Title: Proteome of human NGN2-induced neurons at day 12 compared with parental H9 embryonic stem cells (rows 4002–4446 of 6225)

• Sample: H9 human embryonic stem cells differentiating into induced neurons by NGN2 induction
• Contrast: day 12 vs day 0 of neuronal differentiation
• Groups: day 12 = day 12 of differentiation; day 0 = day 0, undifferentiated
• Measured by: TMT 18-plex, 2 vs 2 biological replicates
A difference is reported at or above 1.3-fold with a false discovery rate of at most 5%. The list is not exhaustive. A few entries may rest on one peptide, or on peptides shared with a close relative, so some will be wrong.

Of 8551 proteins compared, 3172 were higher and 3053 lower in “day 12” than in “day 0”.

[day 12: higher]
gene_name	protein	factor	same_direction_in
GPR180	Integral membrane protein GPR180	1.8x	2/2
WDR72	WD repeat-containing protein 72	1.8x	2/2
LRRC4B	Leucine-rich repeat-containing protein 4B	1.8x	2/2
DST	Dystonin	1.8x	2/2
CFAP20	Cilia- and flagella-associated protein 20	1.8x	2/2
GAB1	GRB2-associated-binding protein 1	1.8x	2/2
TBC1D10B	TBC1 domain family member 10B	1.8x	2/2
NFKBIE	NF-kappa-B inhibitor epsilon	1.8x	2/2
IFT25	Intraflagellar transport protein 25 homolog	1.8x	2/2
JAGN1	Protein jagunal homolog 1	1.8x	2/2
WDR11	WD repeat-containing protein 11	1.8x	2/2
CRADD	Death domain-containing protein CRADD	1.8x	2/2
INPP5A	Inositol polyphosphate-5-phosphatase A	1.8x	2/2
SEPTIN8	Septin-8	1.8x	2/2
NDUFV2	NADH dehydrogenase [ubiquinone] flavoprotein 2, mitochondrial	1.8x	2/2
NDUFS6	NADH dehydrogenase [ubiquinone] iron-sulfur protein 6, mitochondrial	1.8x	2/2
LMNB1	Lamin-B1	1.8x	2/2
TBC1D5	TBC1 domain family member 5	1.8x	2/2
KXD1	KxDL motif-containing protein 1	1.8x	2/2
SCAMP3	Secretory carrier-associated membrane protein 3	1.8x	2/2
NBN	Nibrin	1.8x	2/2
AK3	GTP:AMP phosphotransferase AK3, mitochondrial	1.8x	2/2
TBC1D12	TBC1 domain family member 12	1.8x	2/2
RAP2A	Ras-related protein Rap-2a	1.8x	2/2
LAMTOR2	Ragulator complex protein LAMTOR2	1.8x	2/2
LMF2	Lipase maturation factor 2	1.8x	2/2
PTPRF	Receptor-type tyrosine-protein phosphatase F	1.8x	2/2
NIPSNAP1	Protein NipSnap homolog 1	1.8x	2/2
EML2	Echinoderm microtubule-associated protein-like 2	1.8x	2/2
RADIL	Ras-associating and dilute domain-containing protein	1.8x	2/2
PFDN2	Prefoldin subunit 2	1.8x	2/2
DGCR6	Protein DGCR6	1.8x	2/2
CHCHD4	Mitochondrial intermembrane space import and assembly protein 40	1.8x	2/2
SNF8	Vacuolar-sorting protein SNF8	1.8x	2/2
USP20	Ubiquitin carboxyl-terminal hydrolase 20	1.8x	2/2
ERO1B	ERO1-like protein beta	1.8x	2/2
ZC3H12C	Probable ribonuclease ZC3H12C	1.8x	2/2
MAGI2	Membrane-associated guanylate kinase, WW and PDZ domain-containing protein 2	1.8x	2/2
ARHGAP44	Rho GTPase-activating protein 44	1.8x	2/2
NRM	Nurim	1.8x	2/2
MADD	MAP kinase-activating death domain protein	1.8x	2/2
TP53I3	Quinone oxidoreductase PIG3	1.8x	2/2
RMDN3	Regulator of microtubule dynamics protein 3	1.8x	2/2
CD276	CD276 antigen	1.8x	2/2
USP11	Ubiquitin carboxyl-terminal hydrolase 11	1.8x	2/2
SEPTIN4	Septin-4	1.8x	2/2
FAM133A	Protein FAM133A	1.8x	2/2
STN1	CST complex subunit STN1	1.8x	2/2
TRAF6	TNF receptor-associated factor 6	1.8x	2/2
PGLS	6-phosphogluconolactonase	1.8x	2/2
HIBADH	3-hydroxyisobutyrate dehydrogenase, mitochondrial	1.8x	2/2
MECR	Enoyl-[acyl-carrier-protein] reductase, mitochondrial	1.8x	2/2
TIFA	TRAF-interacting protein with FHA domain-containing protein A	1.8x	2/2
R3HCC1	R3H and coiled-coil domain-containing protein 1	1.8x	2/2
RABGEF1	Rab5 GDP/GTP exchange factor	1.8x	2/2
ZKSCAN8	Zinc finger protein with KRAB and SCAN domains 8	1.8x	2/2
DTNBP1	Dysbindin	1.8x	2/2
RHOT1	Mitochondrial Rho GTPase 1	1.8x	2/2
ADAM22	Disintegrin and metalloproteinase domain-containing protein 22	1.8x	2/2
STARD3NL	STARD3 N-terminal-like protein	1.8x	2/2
OSTM1	Osteopetrosis-associated transmembrane protein 1	1.8x	2/2
TRAPPC6B	Trafficking protein particle complex subunit 6B	1.8x	2/2
COMMD9	COMM domain-containing protein 9	1.8x	2/2
RPS6KB1	Ribosomal protein S6 kinase beta-1	1.8x	2/2
TUBGCP5	Gamma-tubulin complex component 5	1.8x	2/2
ZBED4	Zinc finger BED domain-containing protein 4	1.8x	2/2
GOPC	Golgi-associated PDZ and coiled-coil motif-containing protein	1.8x	2/2
SLC35A1	CMP-sialic acid transporter	1.8x	2/2
DIP2A	Disco-interacting protein 2 homolog A	1.8x	2/2
MTX3	Metaxin-3	1.8x	2/2
FKBP2	Peptidyl-prolyl cis-trans isomerase FKBP2	1.8x	2/2
KLHL11	Kelch-like protein 11	1.8x	2/2
TSEN34	tRNA-splicing endonuclease subunit Sen34	1.8x	2/2
EIPR1	EARP and GARP complex-interacting protein 1	1.8x	2/2
RAB6A	Ras-related protein Rab-6A	1.8x	2/2
TARS3	Threonine--tRNA ligase 2, cytoplasmic	1.8x	2/2
AGAP1	Arf-GAP with GTPase, ANK repeat and PH domain-containing protein 1	1.8x	2/2
ZNF407	Zinc finger protein 407	1.8x	2/2
CAPZA2	F-actin-capping protein subunit alpha-2	1.8x	2/2
DGKE	Diacylglycerol kinase epsilon	1.8x	2/2
ABCB10	ATP-binding cassette sub-family B member 10, mitochondrial	1.8x	2/2
PTDSS2	Phosphatidylserine synthase 2	1.8x	2/2
C11orf68	UPF0696 protein C11orf68	1.8x	2/2
PRKAG1	5'-AMP-activated protein kinase subunit gamma-1	1.8x	2/2
SMYD3	Histone-lysine N-methyltransferase SMYD3	1.8x	2/2
ATM	Serine-protein kinase ATM	1.8x	2/2
ATP6V1E1	V-type proton ATPase subunit E 1	1.8x	2/2
ARMH3	Armadillo-like helical domain-containing protein 3	1.8x	2/2
KIF1B	Isoform of O60333, Kinesin family member 1Bbeta isoform II	1.8x	2/2
SBF2	Myotubularin-related protein 13	1.8x	2/2
FAM91A1	Protein FAM91A1	1.8x	2/2
TTBK2	Tau-tubulin kinase 2	1.8x	2/2
BLMH	Bleomycin hydrolase	1.8x	2/2
ATG12	Ubiquitin-like protein ATG12	1.8x	2/2
DYRK1A	Dual specificity tyrosine-phosphorylation-regulated kinase 1A	1.8x	2/2
SAMM50	Sorting and assembly machinery component 50 homolog	1.8x	2/2
SDC2	Syndecan-2	1.8x	2/2
STARD3	StAR-related lipid transfer protein 3	1.8x	2/2
FHIP1B	FHF complex subunit HOOK-interacting protein 1B	1.8x	2/2
FBXO42	F-box only protein 42	1.8x	2/2
DTD2	D-aminoacyl-tRNA deacylase 2	1.8x	2/2
INHBE	Inhibin beta E chain	1.8x	2/2
ARL5A	ADP-ribosylation factor-like protein 5A	1.8x	2/2
TRAPPC14	Trafficking protein particle complex subunit 14	1.8x	2/2
POMGNT1	Protein O-linked-mannose beta-1,2-N-acetylglucosaminyltransferase 1	1.8x	2/2
CEP164	Centrosomal protein of 164 kDa	1.8x	2/2
UBE2G2	Ubiquitin-conjugating enzyme E2 G2	1.8x	2/2
LPIN1	Phosphatidate phosphatase LPIN1	1.8x	2/2
SNX11	Sorting nexin-11	1.8x	2/2
SEC61G	Protein transport protein Sec61 subunit gamma	1.8x	2/2
CCNDBP1	Cyclin-D1-binding protein 1	1.8x	2/2
NECTIN3	Nectin-3	1.8x	2/2
MFSD4B	Sodium-dependent glucose transporter 1	1.8x	2/2
EPHX2	Bifunctional epoxide hydrolase 2	1.8x	2/2
PARP16	Protein mono-ADP-ribosyltransferase PARP16	1.8x	2/2
CAB39L	Calcium-binding protein 39-like	1.8x	2/2
NFYC	Nuclear transcription factor Y subunit gamma	1.8x	2/2
SPATA33	Spermatogenesis-associated protein 33	1.8x	2/2
HERC1	Probable E3 ubiquitin-protein ligase HERC1	1.8x	2/2
NFKB1	Nuclear factor NF-kappa-B p105 subunit	1.8x	2/2
BRF1	Transcription factor IIIB 90 kDa subunit	1.8x	2/2
LCMT2	tRNA wybutosine-synthesizing protein 4	1.8x	2/2
SDCCAG8	Serologically defined colon cancer antigen 8	1.8x	2/2
GOLM2	Protein GOLM2	1.8x	2/2
TKFC	Triokinase/FMN cyclase	1.8x	2/2
PI4KB	Phosphatidylinositol 4-kinase beta	1.8x	2/2
RALGAPA2	Ral GTPase-activating protein subunit alpha-2	1.8x	2/2
GIT2	ARF GTPase-activating protein GIT2	1.7x	2/2
GLO1	Lactoylglutathione lyase	1.7x	2/2
TBC1D2	TBC1 domain family member 2A	1.7x	2/2
NHEJ1	Non-homologous end-joining factor 1	1.7x	2/2
CUL7	Cullin-7	1.7x	2/2
SYNE2	Nesprin-2	1.7x	2/2
FBXO10	F-box only protein 10	1.7x	2/2
VPS37C	Vacuolar protein sorting-associated protein 37C	1.7x	2/2
HS1BP3	HCLS1-binding protein 3	1.7x	2/2
XRN1	5'-3' exoribonuclease 1	1.7x	2/2
WDR91	WD repeat-containing protein 91	1.7x	2/2
CYB5B	Cytochrome b5 type B	1.7x	2/2
NDUFA3	NADH dehydrogenase [ubiquinone] 1 alpha subcomplex subunit 3	1.7x	2/2
BORCS8	BLOC-1-related complex subunit 8	1.7x	2/2
TATDN3	Deoxyribonuclease TATDN3	1.7x	2/2
CAMK1D	Calcium/calmodulin-dependent protein kinase type 1D	1.7x	2/2
FABP3	Fatty acid-binding protein, heart	1.7x	2/2
ITPKA	Inositol-trisphosphate 3-kinase A	1.7x	2/2
TSG101	Tumor susceptibility gene 101 protein	1.7x	2/2
MON1A	Vacuolar fusion protein MON1 homolog A	1.7x	2/2
DDA1	DET1- and DDB1-associated protein 1	1.7x	2/2
COL6A3	Collagen alpha-3(VI) chain	1.7x	2/2
NDUFB4	NADH dehydrogenase [ubiquinone] 1 beta subcomplex subunit 4	1.7x	2/2
SESN1	Sestrin-1	1.7x	2/2
PTBP2	Polypyrimidine tract-binding protein 2	1.7x	2/2
PPP1R8	Nuclear inhibitor of protein phosphatase 1	1.7x	2/2
VPS37B	Vacuolar protein sorting-associated protein 37B	1.7x	2/2
AP2M1	AP-2 complex subunit mu	1.7x	2/2
FKBP1A	Peptidyl-prolyl cis-trans isomerase FKBP1A	1.7x	2/2
BCHE	Cholinesterase	1.7x	2/2
MTA2	Metastasis-associated protein MTA2	1.7x	2/2
NRF1	Nuclear respiratory factor 1	1.7x	2/2
RELL1	RELT-like protein 1	1.7x	2/2
HARBI1	Putative nuclease HARBI1	1.7x	2/2
RAPGEF1	Rap guanine nucleotide exchange factor 1	1.7x	2/2
HEBP2	Heme-binding protein 2	1.7x	2/2
CEP112	Centrosomal protein of 112 kDa	1.7x	2/2
CPVL	Probable serine carboxypeptidase CPVL	1.7x	2/2
WDR19	WD repeat-containing protein 19	1.7x	2/2
PRKCG	Protein kinase C gamma type	1.7x	2/2
KCTD6	BTB/POZ domain-containing protein KCTD6	1.7x	2/2
DENND4B	DENN domain-containing protein 4B	1.7x	2/2
SAE1	SUMO-activating enzyme subunit 1	1.7x	2/2
POLH	DNA polymerase eta	1.7x	2/2
JPT1	Jupiter microtubule associated homolog 1	1.7x	2/2
SNX25	Sorting nexin-25	1.7x	2/2
GSE1	Genetic suppressor element 1	1.7x	2/2
WDR54	WD repeat-containing protein 54	1.7x	2/2
ATXN3	Ataxin-3	1.7x	2/2
SEPTIN7	Septin-7	1.7x	2/2
ACSL1	Long-chain-fatty-acid--CoA ligase 1	1.7x	2/2
VAV2	Guanine nucleotide exchange factor VAV2	1.7x	2/2
MAPRE1	Microtubule-associated protein RP/EB family member 1	1.7x	2/2
ERGIC1	Endoplasmic reticulum-Golgi intermediate compartment protein 1	1.7x	2/2
CTNND1	Catenin delta-1	1.7x	2/2
SNAP29	Synaptosomal-associated protein 29	1.7x	2/2
RAP1B	Isoform of P61224, Ras-related protein Rap-1b	1.7x	2/2
CHCHD2	Coiled-coil-helix-coiled-coil-helix domain-containing protein 2	1.7x	2/2
HADH	Hydroxyacyl-coenzyme A dehydrogenase, mitochondrial	1.7x	2/2
MYLK	Myosin light chain kinase, smooth muscle	1.7x	2/2
MPDU1	Mannose-P-dolichol utilization defect 1 protein	1.7x	2/2
UBE2E3	Ubiquitin-conjugating enzyme E2 E3	1.7x	2/2
SCARF2	Scavenger receptor class F member 2	1.7x	2/2
IRAK1	Interleukin-1 receptor-associated kinase 1	1.7x	2/2
ABHD3	Phospholipase ABHD3	1.7x	2/2
RNFT2	E3 ubiquitin-protein ligase RNFT2	1.7x	2/2
REXO5	RNA exonuclease 5	1.7x	2/2
MBLAC2	Acyl-coenzyme A thioesterase MBLAC2	1.7x	2/2
COX7A2L	Cytochrome c oxidase subunit 7A2-like, mitochondrial	1.7x	2/2
FIS1	Mitochondrial fission 1 protein	1.7x	2/2
DCAF10	DDB1- and CUL4-associated factor 10	1.7x	2/2
KDM4C	Lysine-specific demethylase 4C	1.7x	2/2
ZNF423	Zinc finger protein 423	1.7x	2/2
RAB35	Ras-related protein Rab-35	1.7x	2/2
KLHL22	Kelch-like protein 22	1.7x	2/2
PPIP5K2	Inositol hexakisphosphate and diphosphoinositol-pentakisphosphate kinase 2	1.7x	2/2
ABHD16A	Phosphatidylserine lipase ABHD16A	1.7x	2/2
PGBD2	PiggyBac transposable element-derived protein 2	1.7x	2/2
FAM200A	Protein FAM200A	1.7x	2/2
SIDT2	SID1 transmembrane family member 2	1.7x	2/2
MOB1B	MOB kinase activator 1B	1.7x	2/2
GNA13	Guanine nucleotide-binding protein subunit alpha-13	1.7x	2/2
ERFE	Erythroferrone	1.7x	2/2
RRAGB	Ras-related GTP-binding protein B	1.7x	2/2
RC3H2	Roquin-2	1.7x	2/2
OTULINL	Inactive ubiquitin thioesterase OTULINL	1.7x	2/2
ACTR3B	Actin-related protein 3B	1.7x	2/2
SPRYD7	SPRY domain-containing protein 7	1.7x	2/2
TFG	Protein TFG	1.7x	2/2
RXRB	Retinoic acid receptor RXR-beta	1.7x	2/2
YPEL3	Protein yippee-like 3	1.7x	2/2
SBDS	Ribosome maturation protein SBDS	1.7x	2/2
PPP6C	Serine/threonine-protein phosphatase 6 catalytic subunit	1.7x	2/2
SLC25A35	Solute carrier family 25 member 35	1.7x	2/2
MRE11	Double-strand break repair protein MRE11	1.7x	2/2
PKM	Pyruvate kinase PKM	1.7x	2/2

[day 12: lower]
gene	name	factor	same_direction_in
LARS1	Leucine--tRNA ligase, cytoplasmic	1.7x	2/2
RPS21	Small ribosomal subunit protein eS21	1.7x	2/2
EIF4G3	Eukaryotic translation initiation factor 4 gamma 3	1.7x	2/2
PTRHD1	Putative peptidyl-tRNA hydrolase PTRHD1	1.7x	2/2
FEM1C	Protein fem-1 homolog C	1.7x	2/2
CHFR	E3 ubiquitin-protein ligase CHFR	1.7x	2/2
TM9SF4	Transmembrane 9 superfamily member 4	1.7x	2/2
SAFB2	Scaffold attachment factor B2	1.7x	2/2
GINS4	DNA replication complex GINS protein SLD5	1.7x	2/2
SMNDC1	Survival of motor neuron-related-splicing factor 30	1.7x	2/2
TMEM223	Transmembrane protein 223	1.7x	2/2
PPID	Peptidyl-prolyl cis-trans isomerase D	1.7x	2/2
SP1	Transcription factor Sp1	1.7x	2/2
CERS2	Ceramide synthase 2	1.7x	2/2
MLH1	DNA mismatch repair protein Mlh1	1.7x	2/2
SMAD3	Mothers against decapentaplegic homolog 3	1.7x	2/2
ARMC9	LisH domain-containing protein ARMC9	1.7x	2/2
ARHGEF9	Rho guanine nucleotide exchange factor 9	1.7x	2/2
SBNO1	Protein strawberry notch homolog 1	1.7x	2/2
UTRN	Utrophin	1.7x	2/2
HAUS6	HAUS augmin-like complex subunit 6	1.7x	2/2
NOP56	Nucleolar protein 56	1.7x	2/2
ANAPC10	Anaphase-promoting complex subunit 10	1.7x	2/2
EXOSC4	Exosome complex component RRP41	1.7x	2/2
KEAP1	Kelch-like ECH-associated protein 1	1.7x	2/2
GMDS	GDP-mannose 4,6 dehydratase	1.7x	2/2
NAA20	N-alpha-acetyltransferase 20	1.7x	2/2
SEC23IP	SEC23-interacting protein	1.7x	2/2
HMCES	Abasic site processing protein HMCES	1.7x	2/2
STX4	Syntaxin-4	1.7x	2/2
CSE1L	Exportin-2	1.7x	2/2
SERPING1	Plasma protease C1 inhibitor	1.7x	2/2
HM13	Signal peptide peptidase	1.7x	2/2
GRPEL1	GrpE protein homolog 1, mitochondrial	1.7x	2/2
COX10	Protoheme IX farnesyltransferase, mitochondrial	1.7x	2/2
ZSWIM1	Zinc finger SWIM domain-containing protein 1	1.7x	2/2
CSNK1D	Casein kinase I isoform delta	1.7x	2/2
CAPN15	Calpain-15	1.7x	2/2
AARS1	Alanine--tRNA ligase, cytoplasmic	1.7x	2/2
DENND10	DENN domain-containing protein 10	1.7x	2/2
RFC5	Replication factor C subunit 5	1.7x	2/2
ZNF808	Zinc finger protein 808	1.7x	2/2
DCBLD2	Discoidin, CUB and LCCL domain-containing protein 2	1.7x	2/2
GCLM	Glutamate--cysteine ligase regulatory subunit	1.7x	2/2
ZGPAT	Zinc finger CCCH-type with G patch domain-containing protein	1.7x	2/2
PEX1	Peroxisomal ATPase PEX1	1.7x	2/2
TXNDC12	Thioredoxin domain-containing protein 12	1.7x	2/2
ZWILCH	Protein zwilch homolog	1.7x	2/2
ECHDC1	Ethylmalonyl-CoA decarboxylase	1.7x	2/2
MRPS2	Small ribosomal subunit protein uS2m	1.7x	2/2
MTM1	Myotubularin	1.7x	2/2
INF2	Inverted formin-2	1.7x	2/2
CPAP	Centrosomal P4.1-associated protein	1.7x	2/2
QRICH1	Transcriptional regulator QRICH1	1.7x	2/2
GIGYF1	GRB10-interacting GYF protein 1	1.7x	2/2
AP5B1	AP-5 complex subunit beta-1	1.7x	2/2
CEP83	Centrosomal protein of 83 kDa	1.7x	2/2
RBM39	RNA-binding protein 39	1.7x	2/2
CPSF2	Cleavage and polyadenylation specificity factor subunit 2	1.7x	2/2
FANCF	Fanconi anemia group F protein	1.7x	2/2
POLR3D	DNA-directed RNA polymerase III subunit RPC4	1.7x	2/2
ZCCHC10	Zinc finger CCHC domain-containing protein 10	1.7x	2/2
GALNT1	Polypeptide N-acetylgalactosaminyltransferase 1	1.7x	2/2
HMGB1	High mobility group protein B1	1.7x	2/2
KIAA1143	Uncharacterized protein KIAA1143	1.7x	2/2
EIF3B	Eukaryotic translation initiation factor 3 subunit B	1.7x	2/2
PRRC1	Protein PRRC1	1.7x	2/2
ALDH18A1	Delta-1-pyrroline-5-carboxylate synthase	1.7x	2/2
MAD2L1	Mitotic spindle assembly checkpoint protein MAD2A	1.7x	2/2
PPP3CA	Protein phosphatase 3 catalytic subunit alpha	1.7x	2/2
BCKDK	Branched-chain alpha-ketoacid dehydrogenase kinase	1.7x	2/2
ZDHHC13	Palmitoyltransferase ZDHHC13	1.7x	2/2
ACO1	Cytoplasmic aconitate hydratase	1.7x	2/2
NKRF	NF-kappa-B-repressing factor	1.7x	2/2
ZNF616	Zinc finger protein 616	1.7x	2/2
BYSL	Bystin	1.7x	2/2
TMED3	Transmembrane emp24 domain-containing protein 3	1.7x	2/2
GSTT1	Glutathione S-transferase theta-1	1.7x	2/2
HEATR5A	HEAT repeat-containing protein 5A	1.7x	2/2
RASIP1	Ras-interacting protein 1	1.7x	2/2
HAUS8	HAUS augmin-like complex subunit 8	1.7x	2/2
GATAD2A	Transcriptional repressor p66-alpha	1.7x	2/2
PIK3R4	Phosphoinositide 3-kinase regulatory subunit 4	1.7x	2/2
ANKRD39	Ankyrin repeat domain-containing protein 39	1.7x	2/2
ANO9	Anoctamin-9	1.7x	2/2
CLPX	ATP-dependent clpX-like chaperone, mitochondrial	1.7x	2/2
OXNAD1	Oxidoreductase NAD-binding domain-containing protein 1	1.7x	2/2
USP10	Ubiquitin carboxyl-terminal hydrolase 10	1.7x	2/2
LRP1	Prolow-density lipoprotein receptor-related protein 1	1.7x	2/2
ITGB3BP	Centromere protein R	1.7x	2/2
KARS1	Lysine--tRNA ligase	1.7x	2/2
CEP85	Centrosomal protein of 85 kDa	1.7x	2/2
MRPS16	Small ribosomal subunit protein bS16m	1.7x	2/2
HSP90AA1	Heat shock protein HSP 90-alpha	1.7x	2/2
LRRC1	Leucine-rich repeat-containing protein 1	1.7x	2/2
DIS3L	DIS3-like exonuclease 1	1.7x	2/2
RNF114	E3 ubiquitin-protein ligase RNF114	1.7x	2/2
LMO7	LIM domain only protein 7	1.7x	2/2
TNPO3	Transportin-3	1.7x	2/2
CD200	OX-2 membrane glycoprotein	1.7x	2/2
SMC4	Structural maintenance of chromosomes protein 4	1.7x	2/2
NCCRP1	F-box only protein 50	1.7x	2/2
LMCD1	LIM and cysteine-rich domains protein 1	1.7x	2/2
TAF9	Transcription initiation factor TFIID subunit 9	1.7x	2/2
RPAP3	RNA polymerase II-associated protein 3	1.7x	2/2
MDC1	Mediator of DNA damage checkpoint protein 1	1.7x	2/2
GFM1	Elongation factor G, mitochondrial	1.7x	2/2
DBI	Acyl-CoA-binding protein	1.7x	2/2
RNASEH1	Ribonuclease H1	1.7x	2/2
PTDSS1	Phosphatidylserine synthase 1	1.7x	2/2
ABHD4	(Lyso)-N-acylphosphatidylethanolamine lipase	1.7x	2/2
CLSPN	Claspin	1.7x	2/2
BCOR	BCL-6 corepressor	1.7x	2/2
NUDC	Nuclear migration protein nudC	1.7x	2/2
TMEM242	Transmembrane protein 242	1.7x	2/2
BCAR1	Breast cancer anti-estrogen resistance protein 1	1.7x	2/2
RAC2	Ras-related C3 botulinum toxin substrate 2	1.7x	2/2
TAF8	Transcription initiation factor TFIID subunit 8	1.7x	2/2
MRPL17	Large ribosomal subunit protein bL17m	1.7x	2/2
NUP62	Nuclear pore glycoprotein p62	1.7x	2/2
UQCRQ	Cytochrome b-c1 complex subunit 8	1.7x	2/2
SMC2	Structural maintenance of chromosomes protein 2	1.7x	2/2
TBC1D15	TBC1 domain family member 15	1.7x	2/2
NECTIN2	Nectin-2	1.7x	2/2
MIX23	Protein MIX23	1.7x	2/2
UMPS	Uridine 5'-monophosphate synthase	1.7x	2/2
STRAP	Serine-threonine kinase receptor-associated protein	1.7x	2/2
PCYT1B	Choline-phosphate cytidylyltransferase B	1.7x	2/2
NADK	NAD kinase	1.7x	2/2
MMP15	Matrix metalloproteinase-15	1.7x	2/2
PRKCI	Protein kinase C iota type	1.7x	2/2
KANSL1	KAT8 regulatory NSL complex subunit 1	1.7x	2/2
ZNF444	Zinc finger protein 444	1.7x	2/2
CARHSP1	Calcium-regulated heat-stable protein 1	1.7x	2/2
UGDH	UDP-glucose 6-dehydrogenase	1.7x	2/2
TOE1	Target of EGR1 protein 1	1.7x	2/2
HASPIN	Serine/threonine-protein kinase haspin	1.7x	2/2
ORC5	Origin recognition complex subunit 5	1.7x	2/2
ZNFX1	NFX1-type zinc finger-containing protein 1	1.7x	2/2
STAT5B	Signal transducer and activator of transcription 5B	1.7x	2/2
SETX	Probable helicase senataxin	1.7x	2/2
NCAPG2	Condensin-2 complex subunit G2	1.7x	2/2
CTC1	CST complex subunit CTC1	1.7x	2/2
EMSY	BRCA2-interacting transcriptional repressor EMSY	1.7x	2/2
FAM76B	Protein FAM76B	1.7x	2/2
CEP95	Centrosomal protein of 95 kDa	1.7x	2/2
AXIN2	Axin-2	1.7x	2/2
RSRC1	Serine/Arginine-related protein 53	1.7x	2/2
RPS8	Small ribosomal subunit protein eS8	1.7x	2/2
HOMER2	Homer protein homolog 2	1.7x	2/2
RIN1	Ras and Rab interactor 1	1.7x	2/2
THRAP3	Thyroid hormone receptor-associated protein 3	1.7x	2/2
MAIP1	m-AAA protease-interacting protein 1, mitochondrial	1.7x	2/2
SMARCD2	SWI/SNF-related matrix-associated actin-dependent regulator of chromatin subfamily D member 2	1.7x	2/2
POLR2H	DNA-directed RNA polymerases I, II, and III subunit RPABC3	1.7x	2/2
GON4L	GON-4-like protein	1.7x	2/2
CNDP2	Cytosolic non-specific dipeptidase	1.7x	2/2
RLF	Zinc finger protein Rlf	1.7x	2/2
STXBP4	Syntaxin-binding protein 4	1.7x	2/2
VASH2	Tubulinyl-Tyr carboxypeptidase 2	1.7x	2/2
TTI2	TELO2-interacting protein 2	1.7x	2/2
IPO7	Importin-7	1.7x	2/2
NARS1	Asparagine--tRNA ligase, cytoplasmic	1.7x	2/2
XPO4	Exportin-4	1.7x	2/2
ZMYM2	Zinc finger MYM-type protein 2	1.7x	2/2
ARSK	Arylsulfatase K	1.6x	2/2
DIDO1	Death-inducer obliterator 1	1.6x	2/2
PEX3	Peroxisomal biogenesis factor 3	1.6x	2/2
PRMT1	Protein arginine N-methyltransferase 1	1.6x	2/2
ITGA1	Integrin alpha-1	1.6x	2/2
PIBF1	Progesterone-induced-blocking factor 1	1.6x	2/2
MCRS1	Microspherule protein 1	1.6x	2/2
CCHCR1	Coiled-coil alpha-helical rod protein 1	1.6x	2/2
BARGIN	Bargin	1.6x	2/2
ZMYM6	Zinc finger MYM-type protein 6	1.6x	2/2
ERP29	Endoplasmic reticulum resident protein 29	1.6x	2/2
CDK1	Cyclin-dependent kinase 1	1.6x	2/2
AKAP1	A-kinase anchor protein 1, mitochondrial	1.6x	2/2
LMNA	Prelamin-A/C	1.6x	2/2
CCDC6	Coiled-coil domain-containing protein 6	1.6x	2/2
MRPL43	Large ribosomal subunit protein mL43	1.6x	2/2
DNAJC1	DnaJ homolog subfamily C member 1	1.6x	2/2
TAF5	Transcription initiation factor TFIID subunit 5	1.6x	2/2
MRPL42	Large ribosomal subunit protein mL42	1.6x	2/2
UBR2	E3 ubiquitin-protein ligase UBR2	1.6x	2/2
GADD45GIP1	Large ribosomal subunit protein mL64	1.6x	2/2
BUD13	BUD13 homolog	1.6x	2/2
UBR4	E3 ubiquitin-protein ligase UBR4	1.6x	2/2
FRG1	Protein FRG1	1.6x	2/2
TMEM177	Transmembrane protein 177	1.6x	2/2
PER1	Period circadian protein homolog 1	1.6x	2/2
CHST14	Carbohydrate sulfotransferase 14	1.6x	2/2
POLE3	DNA polymerase epsilon subunit 3	1.6x	2/2
ATP5MF-PTCD1	ATP5MF-PTCD1 readthrough, ATP5MF-PTCD1 readthrough	1.6x	2/2
SKIL	Ski-like protein	1.6x	2/2
TRMT12	tRNA wybutosine-synthesizing protein 2 homolog	1.6x	2/2
POLR1F	DNA-directed RNA polymerase I subunit RPA43	1.6x	2/2
MRTO4	mRNA turnover protein 4 homolog	1.6x	2/2
KCTD9	BTB/POZ domain-containing protein KCTD9	1.6x	2/2
NCOA4	Nuclear receptor coactivator 4	1.6x	2/2
N4BP2	NEDD4-binding protein 2	1.6x	2/2
SHMT1	Serine hydroxymethyltransferase, cytosolic	1.6x	2/2
ELP3	Elongator complex protein 3	1.6x	2/2
MCAT	Malonyl-CoA-acyl carrier protein transacylase, mitochondrial	1.6x	2/2
CNTRL	Centriolin	1.6x	2/2
FKBP4	Peptidyl-prolyl cis-trans isomerase FKBP4	1.6x	2/2
CSNK1A1	Casein kinase I isoform alpha	1.6x	2/2
EIF3H	Eukaryotic translation initiation factor 3 subunit H	1.6x	2/2
NLRX1	NLR family member X1	1.6x	2/2
RNF213	E3 ubiquitin-protein ligase RNF213	1.6x	2/2
UIMC1	BRCA1-A complex subunit RAP80	1.6x	2/2
GGA2	ADP-ribosylation factor-binding protein GGA2	1.6x	2/2
TGFBR3	Transforming growth factor beta receptor type 3	1.6x	2/2
BCL2L12	Bcl-2-like protein 12	1.6x	2/2
PPM1G	Protein phosphatase 1G	1.6x	2/2
PUS3	tRNA pseudouridine(38/39) synthase	1.6x	2/2
EEF1E1	Eukaryotic translation elongation factor 1 epsilon-1	1.6x	2/2
SDF2L1	Stromal cell-derived factor 2-like protein 1	1.6x	2/2
MRPL54	Large ribosomal subunit protein mL54	1.6x	2/2
GALNT4	Polypeptide N-acetylgalactosaminyltransferase 4	1.6x	2/2
WIZ	Protein Wiz	1.6x	2/2
COX18	Cytochrome c oxidase assembly protein COX18, mitochondrial	1.6x	2/2